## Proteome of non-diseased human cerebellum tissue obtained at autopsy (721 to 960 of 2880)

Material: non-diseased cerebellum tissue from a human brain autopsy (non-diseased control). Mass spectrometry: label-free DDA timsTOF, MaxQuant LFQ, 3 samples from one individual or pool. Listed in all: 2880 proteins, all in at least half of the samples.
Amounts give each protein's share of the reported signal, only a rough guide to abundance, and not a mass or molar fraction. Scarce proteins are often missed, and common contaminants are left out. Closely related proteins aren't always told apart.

AUH (Methylglutaconyl-CoA hydratase, mitochondrial): 0.021%; EEF1G (Elongation factor 1-gamma): 0.021%; LRRC47 (Leucine-rich repeat-containing protein 47): 0.021%; TUBA8 (Tubulin alpha-8 chain): 0.021%; RAD23B (UV excision repair protein RAD23 homolog B): 0.02%; PSMA6 (Proteasome subunit alpha type-6): 0.02%; PSMA2 (Proteasome subunit alpha type-2): 0.02%; H1-0 (Histone H1.0): 0.02%; PRKCA (Protein kinase C alpha type): 0.02%; MTHFD1 (C-1-tetrahydrofolate synthase, cytoplasmic): 0.02%; ERMN (Ermin): 0.02%.
ACOT13 (Acyl-coenzyme A thioesterase 13): 0.02%; TRIM2 (Tripartite motif-containing protein 2): 0.02%; PLCG1 (1-phosphatidylinositol 4,5-bisphosphate phosphodiesterase gamma-1): 0.02%; NDUFB8 (NADH dehydrogenase [ubiquinone] 1 beta subcomplex subunit 8, mitochondrial): 0.02%; ELOC (Elongin-C): 0.02%; PSMB4 (Proteasome subunit beta type-4): 0.02%; PDXK (Pyridoxal kinase): 0.02%; LANCL2 (LanC-like protein 2): 0.02%; NCDN (Neurochondrin): 0.02%; ATP8A1 (Phospholipid-transporting ATPase IA): 0.02%; MAPRE2 (Microtubule-associated protein RP/EB family member 2): 0.02%.
ME2 (NAD-dependent malic enzyme, mitochondrial): 0.02%; CRYL1 (Lambda-crystallin homolog): 0.02%; GABARAPL2 (Gamma-aminobutyric acid receptor-associated protein-like 2): 0.02%; EPDR1 (Mammalian ependymin-related protein 1): 0.02%; ILVBL (2-hydroxyacyl-CoA lyase 2): 0.02%; MAP6 (Microtubule-associated protein 6): 0.02%; CACNA2D1 (Voltage-dependent calcium channel subunit alpha-2/delta-1): 0.02%; NDUFB6 (NADH dehydrogenase [ubiquinone] 1 beta subcomplex subunit 6): 0.02%; EPB41 (Protein 4.1): 0.02%; SCAMP5 (Secretory carrier-associated membrane protein 5): 0.02%; RAB5A (Ras-related protein Rab-5A): 0.02%.
NDUFS7 (NADH dehydrogenase [ubiquinone] iron-sulfur protein 7, mitochondrial): 0.02%; PSAT1 (Phosphoserine aminotransferase): 0.02%; USP5 (Ubiquitin carboxyl-terminal hydrolase 5): 0.02%; ATL1 (Atlastin-1): 0.02%; RPL5 (Large ribosomal subunit protein uL18): 0.02%; PSMB1 (Proteasome subunit beta type-1): 0.02%; AARS1 (Alanine--tRNA ligase, cytoplasmic): 0.02%; TWF2 (Twinfilin-2): 0.019%; PRPSAP2 (Phosphoribosyl pyrophosphate synthase-associated protein 2): 0.019%; RUFY3 (Protein RUFY3): 0.019%; AGK (Acylglycerol kinase, mitochondrial): 0.019%.
ACADVL (Very long-chain specific acyl-CoA dehydrogenase, mitochondrial): 0.019%; ATP6V0D2 (V-type proton ATPase subunit d 2): 0.019%; MGST3 (Glutathione S-transferase 3, mitochondrial): 0.019%; ACADM (Medium-chain specific acyl-CoA dehydrogenase, mitochondrial): 0.019%; PIP4K2A (Phosphatidylinositol 5-phosphate 4-kinase type-2 alpha): 0.019%; ITGAV (Integrin alpha-V): 0.019%; CADPS (Calcium-dependent secretion activator 1): 0.019%; SLC6A1 (Sodium- and chloride-dependent GABA transporter 1): 0.019%; CAPN2 (Calpain-2 catalytic subunit): 0.019%; NECTIN1 (Nectin-1): 0.019%; SMS (Spermine synthase): 0.019%.
RO60 (RNA-binding protein RO60): 0.019%; CASK (Peripheral plasma membrane protein CASK): 0.019%; GNPDA1 (Glucosamine-6-phosphate deaminase 1): 0.019%; ADH5 (Alcohol dehydrogenase class-3): 0.019%; MYO18A (Unconventional myosin-XVIIIa): 0.019%; UBQLN2 (Ubiquilin-2): 0.019%; NDUFB3 (NADH dehydrogenase [ubiquinone] 1 beta subcomplex subunit 3): 0.019%; NUDT3 (Diphosphoinositol polyphosphate phosphohydrolase 1): 0.019%; FN3K (Fructosamine-3-kinase): 0.019%; NAP1L4 (Nucleosome assembly protein 1-like 4): 0.019%; HSP90AB2P (Putative heat shock protein HSP 90-beta 2): 0.019%.
HSPA2 (Heat shock-related 70 kDa protein 2): 0.019%; CPLX1 (Complexin-1): 0.019%; TPT1 (Translationally-controlled tumor protein): 0.019%; SRSF1 (Serine/arginine-rich splicing factor 1): 0.018%; AK3 (GTP:AMP phosphotransferase AK3, mitochondrial): 0.018%; ASAH1 (Acid ceramidase): 0.018%; TPD52L2 (Tumor protein D54): 0.018%; TOMM70 (Mitochondrial import receptor subunit TOM70): 0.018%; CADPS2 (Calcium-dependent secretion activator 2): 0.018%; GET3 (ATPase GET3): 0.018%; PTMA (Prothymosin alpha): 0.018%.
RPH3A (Rabphilin-3A): 0.018%; MCCC2 (Methylcrotonoyl-CoA carboxylase beta chain, mitochondrial): 0.018%; SYT12 (Synaptotagmin-12): 0.018%; WARS1 (Tryptophan--tRNA ligase, cytoplasmic): 0.018%; SCARB2 (Lysosome membrane protein 2): 0.018%; GPS1 (COP9 signalosome complex subunit 1): 0.018%; PHPT1 (14 kDa phosphohistidine phosphatase): 0.018%; TMSB4X (Thymosin beta-4): 0.018%; MGLL (Monoglyceride lipase): 0.018%; RUVBL1 (RuvB-like 1): 0.018%; NEFH (Neurofilament heavy polypeptide): 0.018%.
SORD (Sorbitol dehydrogenase): 0.018%; PHYHIP (Phytanoyl-CoA hydroxylase-interacting protein): 0.018%; VPS26B (Vacuolar protein sorting-associated protein 26B): 0.018%; RTRAF (RNA transcription, translation and transport factor protein): 0.018%; GRB2 (Growth factor receptor-bound protein 2): 0.018%; OLA1 (Obg-like ATPase 1): 0.018%; CD82 (CD82 antigen): 0.018%; DCTN1 (Dynactin subunit 1): 0.018%; PYGM (Glycogen phosphorylase, muscle form): 0.018%; SCAMP3 (Secretory carrier-associated membrane protein 3): 0.018%; NDUFA10 (NADH dehydrogenase [ubiquinone] 1 alpha subcomplex subunit 10, mitochondrial): 0.018%.
SRCIN1 (SRC kinase signaling inhibitor 1): 0.018%; PHYHIPL (Phytanoyl-CoA hydroxylase-interacting protein-like): 0.018%; SNRPF (Small nuclear ribonucleoprotein F): 0.018%; PCBP2 (Poly(rC)-binding protein 2): 0.018%; RBP1 (Retinol-binding protein 1): 0.017%; TXNL1 (Thioredoxin-like protein 1): 0.017%; MYO6 (Unconventional myosin-VI): 0.017%; CLTA (Clathrin light chain A): 0.017%; VPS35 (Vacuolar protein sorting-associated protein 35): 0.017%; SYPL1 (Synaptophysin-like protein 1): 0.017%; DUT (Deoxyuridine 5'-triphosphate nucleotidohydrolase, mitochondrial): 0.017%.
VPS29 (Vacuolar protein sorting-associated protein 29): 0.017%; PTGES2 (Prostaglandin E synthase 2): 0.017%; PDCD6 (Programmed cell death protein 6): 0.017%; LRRC59 (Leucine-rich repeat-containing protein 59): 0.017%; TBCB (Tubulin-folding cofactor B): 0.017%; CHL1 (Neural cell adhesion molecule L1-like protein): 0.017%; CST3 (Cystatin-C): 0.017%; HOMER3 (Homer protein homolog 3): 0.017%; IDH1 (Isocitrate dehydrogenase [NADP] cytoplasmic): 0.017%; ACLY (ATP-citrate synthase): 0.017%; CTSB (Cathepsin B): 0.017%.
ENDOD1 (Endonuclease domain-containing 1 protein): 0.017%; CAB39 (Calcium-binding protein 39): 0.017%; NAP1L1 (Nucleosome assembly protein 1-like 1): 0.017%; TMEM163 (Transmembrane protein 163): 0.017%; SLC12A5 (Solute carrier family 12 member 5): 0.017%; KIF21A (Kinesin-like protein KIF21A): 0.017%; HNRNPA2B1 (Heterogeneous nuclear ribonucleoproteins A2/B1): 0.017%; DLG2 (Disks large homolog 2): 0.017%; LAP3 (Cytosol aminopeptidase): 0.017%; PSMA1 (Proteasome subunit alpha type-1): 0.017%; INPP5A (Inositol polyphosphate-5-phosphatase A): 0.017%.
XPNPEP1 (Xaa-Pro aminopeptidase 1): 0.017%; HEBP2 (Heme-binding protein 2): 0.017%; MTX2 (Metaxin-2): 0.017%; PSMA5 (Proteasome subunit alpha type-5): 0.017%; HINT3 (Adenosine 5'-monophosphoramidase HINT3): 0.016%; SEC22B (Vesicle-trafficking protein SEC22b): 0.016%; RAB4B (Ras-related protein Rab-4B): 0.016%; PPP2R5D (Serine/threonine-protein phosphatase 2A 56 kDa regulatory subunit delta isoform): 0.016%; KIAA0513 (Uncharacterized protein KIAA0513): 0.016%; TPPP3 (Tubulin polymerization-promoting protein family member 3): 0.016%; MPST (3-mercaptopyruvate sulfurtransferase): 0.016%.
PCYOX1L (Prenylcysteine oxidase 1-like): 0.016%; GPR37L1 (G-protein coupled receptor 37-like 1): 0.016%; AP3D1 (AP-3 complex subunit delta-1): 0.016%; GPR158 (Metabotropic glycine receptor): 0.016%; PAK1 (Serine/threonine-protein kinase PAK 1): 0.016%; PPP3CB (Serine/threonine-protein phosphatase 2B catalytic subunit beta isoform): 0.016%; ISOC2 (Isochorismatase domain-containing protein 2): 0.016%; LNPK (Endoplasmic reticulum junction formation protein lunapark): 0.016%; NPM1 (Nucleophosmin): 0.016%; ARRB1 (Beta-arrestin-1): 0.016%; ATP6V1F (V-type proton ATPase subunit F): 0.016%.
DNAJA1 (DnaJ homolog subfamily A member 1): 0.016%; PSMD3 (26S proteasome non-ATPase regulatory subunit 3): 0.016%; SH3BGRL (Adapter SH3BGRL): 0.016%; LAMP2 (Lysosome-associated membrane glycoprotein 2): 0.016%; NUDT21 (Cleavage and polyadenylation specificity factor subunit 5): 0.016%; PLPP3 (Phospholipid phosphatase 3): 0.016%; CDC42EP4 (Cdc42 effector protein 4): 0.016%; MESD (LRP chaperone MESD): 0.016%; NDUFA11 (NADH dehydrogenase [ubiquinone] 1 alpha subcomplex subunit 11): 0.016%; SNCG (Gamma-synuclein): 0.016%; ACAA1 (3-ketoacyl-CoA thiolase, peroxisomal): 0.016%.
PI4KA (Phosphatidylinositol 4-kinase alpha): 0.016%; ADAM22 (Disintegrin and metalloproteinase domain-containing protein 22): 0.016%; ACOT9 (Acyl-coenzyme A thioesterase 9, mitochondrial): 0.016%; STX7 (Syntaxin-7): 0.016%; SH3BGRL3 (SH3 domain-binding glutamic acid-rich-like protein 3): 0.016%; SCGN (Secretagogin): 0.016%; RDX (Radixin): 0.016%; WIPI2 (WD repeat domain phosphoinositide-interacting protein 2): 0.015%; FAM131B (Protein FAM131B): 0.015%; PSMC3 (26S proteasome regulatory subunit 6A): 0.015%; BCAS1 (Breast carcinoma-amplified sequence 1): 0.015%.
EEF1B2 (Elongation factor 1-beta): 0.015%; FIS1 (Mitochondrial fission 1 protein): 0.015%; DSTN (Destrin): 0.015%; TMX4 (Thioredoxin-related transmembrane protein 4): 0.015%; SH3BGRL2 (SH3 domain-binding glutamic acid-rich-like protein 2): 0.015%; CACYBP (Calcyclin-binding protein): 0.015%; MRAS (Ras-related protein M-Ras): 0.015%; DLG1 (Disks large homolog 1): 0.015%; CDH2 (Cadherin-2): 0.015%; YKT6 (Synaptobrevin homolog YKT6): 0.015%; CSNK2B (Casein kinase II subunit beta): 0.015%.
ATXN10 (Ataxin-10): 0.015%; RPS27 (Small ribosomal subunit protein eS27): 0.015%; GNG4 (Guanine nucleotide-binding protein G(I)/G(S)/G(O) subunit gamma-4): 0.015%; ACADSB (Short/branched chain specific acyl-CoA dehydrogenase, mitochondrial): 0.015%; MAP2K2 (Dual specificity mitogen-activated protein kinase kinase 2): 0.015%; KIF1A (Kinesin-like protein KIF1A): 0.015%; EPS15L1 (Epidermal growth factor receptor substrate 15-like 1): 0.015%; SNRPD3 (Small nuclear ribonucleoprotein Sm D3): 0.015%; BRI3BP (BRI3-binding protein): 0.015%; CTTN (Src substrate cortactin): 0.015%; NARS1 (Asparagine--tRNA ligase, cytoplasmic): 0.015%.
LYN (Tyrosine-protein kinase Lyn): 0.015%; STOM (Stomatin): 0.015%; GABBR2 (Gamma-aminobutyric acid type B receptor subunit 2): 0.015%; FUS (RNA-binding protein FUS): 0.015%; HSDL2 (Hydroxysteroid dehydrogenase-like protein 2): 0.015%; COPS4 (COP9 signalosome complex subunit 4): 0.015%; CMPK1 (UMP-CMP kinase): 0.015%; TMED10 (Transmembrane emp24 domain-containing protein 10): 0.015%; YARS1 (Tyrosine--tRNA ligase, cytoplasmic): 0.015%; SLC2A3/SLC2A14 (Solute carrier family 2, facilitated glucose transporter member 3): 0.015%; GPHN (Gephyrin): 0.015%.
HRAS (GTPase HRas): 0.015%; CHMP4B (Charged multivesicular body protein 4b): 0.014%; RGS7 (Regulator of G-protein signaling 7): 0.014%; GPRC5B (G-protein coupled receptor family C group 5 member B): 0.014%; H2BC17/H2BC21/H2BC3 (Histone H2B type 1-O): 0.014%; SERPINA1 (Alpha-1-antitrypsin): 0.014%; ETFDH (Electron transfer flavoprotein-ubiquinone oxidoreductase, mitochondrial): 0.014%; NDUFS6 (NADH dehydrogenase [ubiquinone] iron-sulfur protein 6, mitochondrial): 0.014%; APOA1 (Apolipoprotein A-I): 0.014%; HBG2/HBG1 (Hemoglobin subunit gamma-2): 0.014%; FKBP1A (Peptidyl-prolyl cis-trans isomerase FKBP1A): 0.014%.
ARL3 (ADP-ribosylation factor-like protein 3): 0.014%; OCIAD1 (OCIA domain-containing protein 1): 0.014%; TMED9 (Transmembrane emp24 domain-containing protein 9): 0.014%; DYNLRB1/DYNLRB2 (Dynein light chain roadblock-type 1): 0.014%; GPX1 (Glutathione peroxidase 1): 0.014%; ACP1 (Low molecular weight phosphotyrosine protein phosphatase): 0.014%; TMEM65 (Transmembrane protein 65): 0.014%; MMUT (Methylmalonyl-CoA mutase, mitochondrial): 0.014%; PADI2 (Protein-arginine deiminase type-2): 0.014%; ANK3 (Ankyrin-3): 0.014%; STXBP5L (Syntaxin-binding protein 5-like): 0.014%.
MLC1 (Membrane protein MLC1): 0.014%; RAB21 (Ras-related protein Rab-21): 0.014%; CLASP2 (CLIP-associating protein 2): 0.014%; FN3KRP (Ketosamine-3-kinase): 0.014%; NDUFS5 (NADH dehydrogenase [ubiquinone] iron-sulfur protein 5): 0.014%; PLS3 (Plastin-3): 0.014%; SRGAP2/SRGAP2B/SRGAP2C (SLIT-ROBO Rho GTPase-activating protein 2): 0.014%; TOMM22 (Mitochondrial import receptor subunit TOM22 homolog): 0.014%; VPS26A (Vacuolar protein sorting-associated protein 26A): 0.014%.